## Lipid species in postmortem serum from human control infants (rows 1–135 of 271)

Blood serum was collected after death from infants who served as the comparison group in a study of Sudden Infant Death Syndrome (SIDS), the unexplained death of an apparently healthy infant, usually during sleep. Lipids were measured by reversed-phase liquid chromatography–mass spectrometry in positive ion mode, which suits phosphatidylcholines, sphingomyelins, glycerolipids and lysophospholipids. Each species is reported by class and by the total carbons and double bonds of its fatty chains.

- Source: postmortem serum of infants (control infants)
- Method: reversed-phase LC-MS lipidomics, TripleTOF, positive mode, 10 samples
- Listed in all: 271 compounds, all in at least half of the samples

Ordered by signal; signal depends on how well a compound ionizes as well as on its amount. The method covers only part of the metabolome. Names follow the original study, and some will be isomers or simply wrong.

PC 34:2; PC 34:1; PC 36:4; PC 38:4; PC 38:6; PC 36:3; SM 34:1; TG 52:3; TG 52:2.
TG 54:4; TG 52:4; TG 54:5; TG 54:2; SM 42:2; PC 38:3; TG 50:2; TG 54:3; PC 36:1.
TG 48:3; TG 48:2; TG 50:3; LPC 16:0; SM 35:1; TG 50:1; TG 46:2; TG 52:1; SM 42:1.
LPC 18:2; TG 46:1; PC 40:6; TG 54:6; TG 44:2; TG 48:1; TG 50:4; TG 46:3; TG 44:1.
LPC 18:1; SM 38:1; TG 42:1; TG 52:5; SM 40:2; CE 18:2; TG 42:2; LPC 20:4; TG 56:7.
SM 41:1; CE 20:4; TG 56:6; PE P-38:4; PE 36:3; TG 56:5; TG 54:1; TG 40:1; PE 38:4.
TG 40:0; TG 56:8; LPC P-18:0; TG 50:5; TG 54:7; TG 42:0; PE P-36:4; PC 36:5; TG 48:0.
TG 46:0; PE 38:6; LPC 20:5; TG 52:6; TG 52:0; TG 50:0; PE 36:2; DG 36:2; TG 56:3.
PE P-38:6; TG 53:1; TG 56:4; PE P-40:6; DG 36:3; TG 58:8; PC 40:4; TG 56:2; PE 38:5.
PE 36:4; LPC 22:6; TG 51:2; SM 32:1; TG 58:9; SM 42:4; DG 34:1; PC 38:7; LPC 20:3.
SM 34:2; TG 53:3; CE 18:1; TG 58:7; CE 22:6; TG 51:3; DG 34:2; TG 52:7; PE 40:6.
TG 58:10; CE 20:3; PC 35:3; CE 18:3; SM 40:1; DG 36:4; TG 53:2; PE P-34:1; TG 56:1.
TG 54:8; SM 37:1; TG 53:4; LPC 16:1; TG 58:6; TG 56:9; PC 36:6; SM 43:2; TG 54:0.
TG 49:1; TG 49:2; DG 38:4; PE P-38:3; PE P-36:2; TG 58:3; TG 51:1; SM 43:1; PC 37:2.
TG 58:2; SM 34:0; SM 36:2; PC 34:4; TG 60:12; TG 51:4; TG 53:5; TG 58:5; PE 40:7.

Phosphatidylcholines lead the list, with PC 34:2, PC 34:1 and PC 36:4 highest; sphingomyelin SM 34:1 is the top species outside that class, and a long series of triacylglycerols follows. Cholesteryl esters, a major class in serum, rank lower here, which likely reflects how poorly they ionize in positive mode rather than how much of them the serum holds. Because the samples were taken postmortem, lysophospholipids and diacylglycerols may partly reflect lipid breakdown after death.